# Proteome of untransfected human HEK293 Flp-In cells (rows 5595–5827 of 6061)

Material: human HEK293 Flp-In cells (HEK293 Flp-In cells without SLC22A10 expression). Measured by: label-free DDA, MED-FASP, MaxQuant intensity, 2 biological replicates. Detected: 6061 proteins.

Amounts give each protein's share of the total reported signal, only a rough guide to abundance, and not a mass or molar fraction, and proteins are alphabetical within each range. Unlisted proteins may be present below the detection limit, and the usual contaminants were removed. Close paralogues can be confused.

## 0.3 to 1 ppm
- ABHD15, Protein ABHD15 [Q6UXT9]
- ABL2/ABL1, Tyrosine-protein kinase ABL2 [P42684]
- ADA, Adenosine deaminase [P00813]
- ADCY6, Adenylate cyclase type 6 [O43306]
- AEBP2, Zinc finger protein AEBP2 [Q6ZN18]
- AFG1L, AFG1-like ATPase [Q8WV93]
- AGAP1, Arf-GAP with GTPase, ANK repeat and PH domain-containing protein 1 [Q9UPQ3]
- ALKBH4, Alpha-ketoglutarate-dependent dioxygenase alkB homolog 4 [Q9NXW9]
- ALKBH7, Alpha-ketoglutarate-dependent dioxygenase alkB homolog 7, mitochondrial [Q9BT30]
- AMDHD2, N-acetylglucosamine-6-phosphate deacetylase [Q9Y303]
- ANGEL1, Protein angel homolog 1 [Q9UNK9]
- ANTXR1, Anthrax toxin receptor 1 [Q9H6X2]
- ARFRP1, ADP-ribosylation factor-related protein 1 [Q13795]
- ARHGEF40, Rho guanine nucleotide exchange factor 40 [Q8TER5]
- ARNT, Aryl hydrocarbon receptor nuclear translocator [P27540]
- ARPP19, cAMP-regulated phosphoprotein 19 [P56211]
- ARV1, Protein ARV1 [Q9H2C2]
- ATG2B, Autophagy-related protein 2 homolog B [Q96BY7]
- ATG4C, Cysteine protease ATG4C [Q96DT6]
- ATP13A3, Polyamine-transporting ATPase 13A3 [Q9H7F0]
- ATXN7, Ataxin-7 [O15265]
- BCL10, B-cell lymphoma/leukemia 10 [O95999]
- BNIP3, BCL2/adenovirus E1B 19 kDa protein-interacting protein 3 [Q12983]
- BPGM, Bisphosphoglycerate mutase [P07738]
- C11orf68, UPF0696 protein C11orf68 [Q9H3H3]
- C1GALT1C1, C1GALT1-specific chaperone 1 [Q96EU7]
- C2CD2L, Phospholipid transfer protein C2CD2L [O14523]
- C6orf47, Uncharacterized protein C6orf47 [O95873]
- C6orf89, Bombesin receptor-activated protein C6orf89 [Q6UWU4]
- CACUL1, CDK2-associated and cullin domain-containing protein 1 [Q86Y37]
- CAMSAP3, Calmodulin-regulated spectrin-associated protein 3 [Q9P1Y5]
- CCDC138, Coiled-coil domain-containing protein 138 [Q96M89]
- CCDC61, Centrosomal protein CCDC61 [Q9Y6R9]
- CCZ1B/CCZ1, Vacuolar fusion protein CCZ1 homolog B [P86790]
- CDAN1, Codanin-1 [Q8IWY9]
- CDC42EP1, Cdc42 effector protein 1 [Q00587]
- CDCA7, Cell division cycle-associated protein 7 [Q9BWT1]
- CHPF2, Chondroitin sulfate glucuronyltransferase [Q9P2E5]
- CMTM4, CKLF-like MARVEL transmembrane domain-containing protein 4 [Q8IZR5]
- CMYA5, Cardiomyopathy-associated protein 5 [Q8N3K9]
- CNN2, Calponin-2 [Q99439]
- COPRS, Coordinator of PRMT5 and differentiation stimulator [Q9NQ92]
- CPE, Carboxypeptidase E [P16870]
- CPTP, Ceramide-1-phosphate transfer protein [Q5TA50]
- CREBBP, CREB-binding protein [Q92793]
- CRTC2, CREB-regulated transcription coactivator 2 [Q53ET0]
- CSNK1G2/CSNK1G1, Casein kinase I isoform gamma-2 [P78368]
- D2HGDH, D-2-hydroxyglutarate dehydrogenase, mitochondrial [Q8N465]
- DDHD2, Triacylglycerol hydrolase DDHD2 [O94830]
- DENND6A, Protein DENND6A [Q8IWF6]
- DTWD2, tRNA-uridine aminocarboxypropyltransferase 2 [Q8NBA8]
- DUS3L, tRNA-dihydrouridine(47) synthase [NAD(P)(+)]-like [Q96G46]
- EAF1, ELL-associated factor 1 [Q96JC9]
- ECT2, Protein ECT2 [Q9H8V3]
- EEPD1, Endonuclease/exonuclease/phosphatase family domain-containing protein 1 [Q7L9B9]
- EIF2AK4, eIF-2-alpha kinase GCN2 [Q9P2K8]
- EMC9, ER membrane protein complex subunit 9 [Q9Y3B6]
- ERCC6, DNA excision repair protein ERCC-6 [Q03468]
- ERI1, 3'-5' exoribonuclease 1 [Q8IV48]
- ESCO2, N-acetyltransferase ESCO2 [Q56NI9]
- EXT2, Exostosin-2 [Q93063]
- FAM111B, Serine protease FAM111B [Q6SJ93]
- FARP2, FERM, ARHGEF and pleckstrin domain-containing protein 2 [O94887]
- FASTKD3, FAST kinase domain-containing protein 3, mitochondrial [Q14CZ7]
- FBXL18, F-box/LRR-repeat protein 18 [Q96ME1]
- FBXW11/BTRC, F-box/WD repeat-containing protein 11 [Q9UKB1]
- FGFR1OP2, FGFR1 oncogene partner 2 [Q9NVK5]
- FKBP7, Peptidyl-prolyl cis-trans isomerase FKBP7 [Q9Y680]
- FNDC10, Fibronectin type III domain-containing protein 10 [F2Z333]
- FRYL, Protein furry homolog-like [O94915]
- FYCO1, FYVE and coiled-coil domain-containing protein 1 [Q9BQS8]
- GALNT16, Polypeptide N-acetylgalactosaminyltransferase 16 [Q8N428]
- GDAP2, Ganglioside-induced differentiation-associated protein 2 [Q9NXN4]
- GK5, Glycerol kinase 5 [Q6ZS86]
- GPC1, Glypican-1 [P35052]
- GPC6, Glypican-6 [Q9Y625]
- GPRC5C, G-protein coupled receptor family C group 5 member C [Q9NQ84]
- GSKIP, GSK3B-interacting protein [Q9P0R6]
- GTF2A1, Transcription initiation factor IIA subunit 1 [P52655]
- GTF2H3, General transcription factor IIH subunit 3 [Q13889]
- H6PD, GDH/6PGL endoplasmic bifunctional protein [O95479]
- HASPIN, Serine/threonine-protein kinase haspin [Q8TF76]
- HAUS3, HAUS augmin-like complex subunit 3 [Q68CZ6]
- HMG20B, SWI/SNF-related matrix-associated actin-dependent regulator of chromatin subfamily E member 1-related [Q9P0W2]
- HMMR, Hyaluronan mediated motility receptor [O75330]
- HYCC2, Hyccin 2 [Q8IXS8]
- ICE1, Little elongation complex subunit 1 [Q9Y2F5]
- IKBKB, Inhibitor of nuclear factor kappa-B kinase subunit beta [O14920]
- IKBKG, NF-kappa-B essential modulator [Q9Y6K9]
- ING3, Inhibitor of growth protein 3 [Q9NXR8]
- INO80B, INO80 complex subunit B [Q9C086]
- INPP5B, Type II inositol 1,4,5-trisphosphate 5-phosphatase [P32019]
- IP6K1, Inositol hexakisphosphate kinase 1 [Q92551]
- ITPRIP, Inositol 1,4,5-trisphosphate receptor-interacting protein [Q8IWB1]
- ITSN1, Intersectin-1 [Q15811]
- JAK1, Tyrosine-protein kinase JAK1 [P23458]
- KANSL3, KAT8 regulatory NSL complex subunit 3 [Q9P2N6]
- KDM3A, Lysine-specific demethylase 3A [Q9Y4C1]
- KIF1C, Kinesin-like protein KIF1C [O43896]
- KLF16, Krueppel-like factor 16 [Q9BXK1]
- LAMA3, Laminin subunit alpha-3 [Q16787]
- LGALS8, Galectin-8 [O00214]
- LIMD1, LIM domain-containing protein 1 [Q9UGP4]
- LMBRD1, Lysosomal cobalamin transport escort protein LMBD1 [Q9NUN5]
- LONRF2, LON peptidase N-terminal domain and RING finger protein 2 [Q1L5Z9]
- LRP1, Prolow-density lipoprotein receptor-related protein 1 [Q07954]
- MAD2L1BP, MAD2L1-binding protein [Q15013]
- MANBA, Beta-mannosidase [O00462]
- MARK1, Serine/threonine-protein kinase MARK1 [Q9P0L2]
- MCL1, Induced myeloid leukemia cell differentiation protein Mcl-1 [Q07820]
- MCM10, Protein MCM10 homolog [Q7L590]
- MCRIP2, MAPK regulated corepressor interacting protein 2 [Q9BUT9]
- MED31, Mediator of RNA polymerase II transcription subunit 31 [Q9Y3C7]
- MED7, Mediator of RNA polymerase II transcription subunit 7 [O43513]
- METTL14, N(6)-adenosine-methyltransferase non-catalytic subunit METTL14 [Q9HCE5]
- MFSD6, Major facilitator superfamily domain-containing protein 6 [Q6ZSS7]
- MRPL30, Large ribosomal subunit protein uL30m [Q8TCC3]
- MRTFB, Myocardin-related transcription factor B [Q9ULH7]
- MTIF3, Translation initiation factor IF-3, mitochondrial [Q9H2K0]
- NCOR2, Nuclear receptor corepressor 2 [Q9Y618]
- NDOR1, NADPH-dependent diflavin oxidoreductase 1 [Q9UHB4]
- NEO1, Neogenin [Q92859]
- NHSL3, NHS-like protein 3 [Q9P206]
- NOS1AP, Carboxyl-terminal PDZ ligand of neuronal nitric oxide synthase protein [O75052]
- NR2C1, Nuclear receptor subfamily 2 group C member 1 [P13056]
- NR3C1, Glucocorticoid receptor [P04150]
- NUFIP1, FMR1-interacting protein NUFIP1 [Q9UHK0]
- OBSL1, Obscurin-like protein 1 [O75147]
- OFD1, Centriole and centriolar satellite protein OFD1 [O75665]
- OIP5, Protein Mis18-beta [O43482]
- OPTN, Optineurin [Q96CV9]
- OTUD4, OTU domain-containing protein 4 [Q01804]
- OXLD1, Oxidoreductase-like domain-containing protein 1 [Q5BKU9]
- P4HTM, Transmembrane prolyl 4-hydroxylase [Q9NXG6]
- PALM2AKAP2, PALM2-AKAP2 fusion protein [Q9Y2D5]
- PASK, PAS domain-containing serine/threonine-protein kinase [Q96RG2]
- PCIF1, mRNA (2'-O-methyladenosine-N(6)-)-methyltransferase [Q9H4Z3]
- PDCL, Phosducin-like protein [Q13371]
- PDE8A, High affinity cAMP-specific and IBMX-insensitive 3',5'-cyclic phosphodiesterase 8A [O60658]
- PIGQ, Phosphatidylinositol N-acetylglucosaminyltransferase subunit Q [Q9BRB3]
- PIGX, GPI alpha-1,4-mannosyltransferase I, stabilizing subunit [Q8TBF5]
- PIPSL, Putative PIP5K1A and PSMD4-like protein [A2A3N6]
- PLA2G4A, Cytosolic phospholipase A2 [P47712]
- PNMA1, Paraneoplastic antigen Ma1 [Q8ND90]
- POGLUT1, Protein O-glucosyltransferase 1 [Q8NBL1]
- POLR3F, DNA-directed RNA polymerase III subunit RPC6 [Q9H1D9]
- POMT1, Protein O-mannosyl-transferase 1 [Q9Y6A1]
- POU3F2/POU3F3, POU domain, class 3, transcription factor 2 [P20265]
- PPM1L, Protein phosphatase 1L [Q5SGD2]
- PPP2R5A, Serine/threonine-protein phosphatase 2A 56 kDa regulatory subunit alpha isoform [Q15172]
- PRKAB2, 5'-AMP-activated protein kinase subunit beta-2 [O43741]
- PRMT6, Protein arginine N-methyltransferase 6 [Q96LA8]
- PSEN2, Presenilin-2 [P49810]
- PTPN6, Tyrosine-protein phosphatase non-receptor type 6 [P29350]
- PXDN, Peroxidasin homolog [Q92626]
- RAB3D, Ras-related protein Rab-3D [O95716]
- RABGAP1L, Rab GTPase-activating protein 1-like [Q5R372]
- RAD51C, DNA repair protein RAD51 homolog 3 [O43502]
- RBM23, Probable RNA-binding protein 23 [Q86U06]
- RBSN, Rabenosyn-5 [Q9H1K0]
- RCOR2, REST corepressor 2 [Q8IZ40]
- RETREG2, Reticulophagy regulator 2 [Q8NC44]
- RNF138, E3 ubiquitin-protein ligase RNF138 [Q8WVD3]
- RNF167, E3 ubiquitin-protein ligase RNF167 [Q9H6Y7]
- RNFT1, E3 ubiquitin-protein ligase RNFT1 [Q5M7Z0]
- RRM2B, Ribonucleoside-diphosphate reductase subunit M2 B [Q7LG56]
- RTN4R, Reticulon-4 receptor [Q9BZR6]
- RUNX1, Runt-related transcription factor 1 [Q01196]
- RUNX3, Runt-related transcription factor 3 [Q13761]
- SCAI, Protein SCAI [Q8N9R8]
- SCMH1, Polycomb protein SCMH1 [Q96GD3]
- SDK2, Protein sidekick-2 [Q58EX2]
- SERPINF1, Pigment epithelium-derived factor [P36955]
- SESN2, Sestrin-2 [P58004]
- SFMBT1, Scm-like with four MBT domains protein 1 [Q9UHJ3]
- SLC25A40, Mitochondrial glutathione transporter SLC25A40 [Q8TBP6]
- SLC30A6, Zinc transporter 6 [Q6NXT4]
- SLC35B1, Solute carrier family 35 member B1 [P78383]
- SLC35F1, Solute carrier family 35 member F1 [Q5T1Q4]
- SLC7A2, Cationic amino acid transporter 2 [P52569]
- SLC9A6, Sodium/hydrogen exchanger 6 [Q92581]
- SLFN5, Schlafen family member 5 [Q08AF3]
- SMG7, Nonsense-mediated mRNA decay factor SMG7 [Q92540]
- SPAG5, Sperm-associated antigen 5 [Q96R06]
- SPINT1, Kunitz-type protease inhibitor 1 [O43278]
- SPTB, Spectrin beta chain, erythrocytic [P11277]
- SRR, Serine racemase [Q9GZT4]
- SRXN1, Sulfiredoxin-1 [Q9BYN0]
- STBD1, Starch-binding domain-containing protein 1 [O95210]
- SUFU, Suppressor of fused homolog [Q9UMX1]
- TANGO6, Transport and Golgi organization protein 6 homolog [Q9C0B7]
- TAPT1, Transmembrane anterior posterior transformation protein 1 homolog [Q6NXT6]
- TBC1D13, TBC1 domain family member 13 [Q9NVG8]
- TEDC1, Tubulin epsilon and delta complex protein 1 [Q86SX3]
- TEX30, Testis-expressed protein 30 [Q5JUR7]
- TFPT, TCF3 fusion partner [P0C1Z6]
- TLX1, T-cell leukemia homeobox protein 1 [P31314]
- TMCC3, Transmembrane and coiled-coil domain protein 3 [Q9ULS5]
- TMED8, Protein TMED8 [Q6PL24]
- TMEM260, Protein O-mannosyl-transferase TMEM260 [Q9NX78]
- TMEM62, Transmembrane protein 62 [Q0P6H9]
- TOR1B, Torsin-1B [O14657]
- TRAF2, TNF receptor-associated factor 2 [Q12933]
- TRAPPC9, Trafficking protein particle complex subunit 9 [Q96Q05]
- TTC39C, Tetratricopeptide repeat protein 39C [Q8N584]
- TTC9C, Tetratricopeptide repeat protein 9C [Q8N5M4]
- TTF1, Transcription termination factor 1 [Q15361]
- TUBB3, Tubulin beta-3 chain [Q13509]
- TVP23B/TVP23C, Golgi apparatus membrane protein TVP23 homolog B [Q9NYZ1]
- TYK2, Non-receptor tyrosine-protein kinase TYK2 [P29597]
- UAP1L1, UDP-N-acetylhexosamine pyrophosphorylase-like protein 1 [Q3KQV9]
- UBE2H, Ubiquitin-conjugating enzyme E2 H [P62256]
- UBR1, E3 ubiquitin-protein ligase UBR1 [Q8IWV7]
- UBTD2/UBTD1, Ubiquitin domain-containing protein 2 [Q8WUN7]
- USP16, Ubiquitin carboxyl-terminal hydrolase 16 [Q9Y5T5]
- VAMP2, Vesicle-associated membrane protein 2 [P63027]
- VAV2, Guanine nucleotide exchange factor VAV2 [P52735]
- VPS11, Vacuolar protein sorting-associated protein 11 homolog [Q9H270]
- VPS50, Syndetin [Q96JG6]
- VTI1A, Vesicle transport through interaction with t-SNAREs homolog 1A [Q96AJ9]
- WDR37, WD repeat-containing protein 37 [Q9Y2I8]
- WDR81, WD repeat-containing protein 81 [Q562E7]
- WDSUB1, WD repeat, SAM and U-box domain-containing protein 1 [Q8N9V3]
- WRAP73, WD repeat-containing protein WRAP73 [Q9P2S5]
- XYLT2, Xylosyltransferase 2 [Q9H1B5]
- ZBTB10, Zinc finger and BTB domain-containing protein 10 [Q96DT7]
- ZBTB17, Zinc finger and BTB domain-containing protein 17 [Q13105]
- ZBTB40, Zinc finger and BTB domain-containing protein 40 [Q9NUA8]
- ZCCHC2, Zinc finger CCHC domain-containing protein 2 [Q9C0B9]
- ZDHHC5, Palmitoyltransferase ZDHHC5 [Q9C0B5]
- ZFP62, Zinc finger protein 62 homolog [Q8NB50]
- ZMYND11, Zinc finger MYND domain-containing protein 11 [Q15326]
- ZNF644, Zinc finger protein 644 [Q9H582]